## SELENBP1 – Uncharacterized protein in Cavia porcellus

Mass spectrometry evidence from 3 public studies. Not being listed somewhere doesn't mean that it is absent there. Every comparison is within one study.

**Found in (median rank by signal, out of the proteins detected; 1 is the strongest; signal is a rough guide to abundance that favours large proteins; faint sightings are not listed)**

choroid | no. 110 of 6700 (1 study)
sclera | no. 200 of 6100 (1 study)
cochlea | no. 140 of 1300 (1 study)
retina | no. 650 of 6600 (1 study)

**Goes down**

aortic constriction plus isoproterenol heart failure vs sham control [left ventricle free wall of guinea pig hearts]: 1.5x (n=4)